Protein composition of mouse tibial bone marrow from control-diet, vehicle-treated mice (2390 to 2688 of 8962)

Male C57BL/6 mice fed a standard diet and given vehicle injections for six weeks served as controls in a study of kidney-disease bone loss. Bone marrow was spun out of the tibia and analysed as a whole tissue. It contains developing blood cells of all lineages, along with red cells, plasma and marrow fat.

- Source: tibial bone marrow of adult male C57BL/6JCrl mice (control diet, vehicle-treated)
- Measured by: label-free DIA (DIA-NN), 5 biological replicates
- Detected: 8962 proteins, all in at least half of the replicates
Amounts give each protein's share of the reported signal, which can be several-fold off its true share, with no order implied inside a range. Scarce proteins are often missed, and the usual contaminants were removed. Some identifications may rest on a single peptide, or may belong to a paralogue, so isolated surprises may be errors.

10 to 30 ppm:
- Aamdc
- Abcg2
- Abhd12
- Abr
- Acaca
- Acp2
- Acsl5
- Acss1
- Actr10
- Adi1
- Adprs
- Adrm1
- Ago2
- Akap8
- Akr1b10
- Aldh3a1
- Aldh7a1
- Alg5
- Alpl
- Ampd1
- Ankle2
- Ap3m1
- Apip
- Aqr
- Arap1
- Arfgap1
- Arhgap17
- Arhgap30
- Arhgap4
- Arl2
- Arrb1
- Asrgl1
- Atp6v1d
- Atxn2
- AW551984
- Babam2
- Bag1
- Bcas3
- Bcl2l13
- Bid
- Bin1
- Bola1
- Bpnt1
- Brcc3
- Brd2
- Brd4
- Brox
- Cacul1
- Carm1
- Cast
- Cbfb
- Ccdc93
- Cd22
- Cd2ap
- Cdca8
- Cdk9
- Cds2
- Cenpv
- Cfh
- Chmp1a
- Chordc1
- Clec12a
- Clpp
- Cmbl
- Col6a1
- Copg2
- Coq9
- Cox7a1
- Cpsf3
- Cpt2
- Crat
- Creld2
- Cryl1
- Csnk2a2
- Cstf1
- Ctcf
- Ctnnd1
- Ctr9
- Cttn
- Cul1
- Cul4b
- Cwc15
- Cyp4b1
- Dcn
- Dctn3
- Dctn4
- Ddx10
- Ddx47
- Denr
- Dguok
- Dhx58
- Dmtn
- Dmxl1
- Dnajb11
- Dnajc11
- Dnajc13
- Dnajc3
- Dpp7
- DSCC1
- Dusp3
- Eef1akmt1
- Efr3a
- Eif2b3
- Eif4enif1
- Elac2
- Emb
- Endod1
- Erbin
- Ergic1
- Exoc7
- Exoc8
- F5
- Fam76b
- Fam98b
- Far1
- Fbxo22
- Fcgr2b
- Fdps
- Fdxr
- Fhip2a
- Fkbp15
- Foxo3
- Fryl
- Gaa
- Gabpa
- Galnt1
- Gatad2b
- Gatd1
- Gfpt1
- Gm58354
- Gmds
- Gmpr
- Gnl3
- Gns
- Gstm2
- Gtpbp4
- Gvin1
- Hdac2
- Heatr1
- Heatr5b
- Hectd4
- Hspbp1
- Htatip2
- Huwe1
- Iars2
- Ifi35
- Igbp1
- Igf2r
- Il1rap
- Impdh1
- Irak4
- Itih4
- Jpt1
- Kat5
- Kel
- Kgd4
- Kif11
- Kif21b
- Kif4
- Lamtor3
- Lnpep
- Lnpk
- Lpcat1
- Lrp1
- Lrrfip1
- Lsm12
- Lyar
- Macf1
- Manba
- Map2k3
- Mapkapk3
- Mapre2
- Mbp
- Mcmbp
- Mecp2
- Micall2
- Mndal
- Mob2
- Mob3a
- Mrps34
- Mtnd1
- Myadm
- Myo18a
- Ncbp3
- Ncln
- Ndufa7
- Ndufb7
- Nfu1
- Nop2
- Npm3
- Nqo2
- Nrbp1
- Nrf1
- Nup205
- Nup214
- Nup35
- Nusap1
- Obscn
- Ogn
- Orc5
- Osbp
- Palm
- Paox
- Pask
- Pbk
- Pbrm1
- Pdcl3
- Pdhx
- Pfkl
- Pip4k2a
- Pkn1
- Plcl2
- Plgrkt
- Plscr1
- Pola2
- Pole3
- Polr1a
- Polr2f
- Polr2g
- Ppig
- Ppil1
- Ppm1b
- Ppp2r5c
- Ppp2r5d
- Ppp4r3a
- Ppp6r1
- Preb
- Psmd10
- Psmg2
- Psmg4
- Pstpip1
- Qki
- Rab27b
- Rab44
- Rabif
- Rai1
- Rap1gap2
- Rbm38
- Rcn3
- Recql5
- Rel
- Rfc1
- Ripk3
- Rtn2
- Rufy1
- Sart3
- Sash3
- Sec62
- Serping1
- Sf3b5
- Sh3glb2
- Sipa1
- Slc7a5
- Slfn1
- Slirp
- Smad3
- Smarcb1
- Smarce1
- Sms
- Snx18
- Sorl1
- Sp110
- Srp14
- Srpra
- Srsf9
- Stfa3
- Supt4h1a/Supt4h1b
- Sypl1
- Taok3
- Tbl1xr1
- Thop1
- Thy1
- Timm44
- Tmbim6
- Tmem109
- Tmem30a
- Tmem33
- Tnfaip2
- Tnfaip8
- Tnfaip8l2
- Tnrc6b
- Trappc6b
- Txlna
- Txndc9
- Ube2d1
- Ubl4a
- Ufm1
- Vps16
- Vps25
- Vps36
- Vps37b
- Vwf
- Washc5
- Wdhd1
- Wdr26
- Xab2
- Yy1
- Zc3h15
- Znf207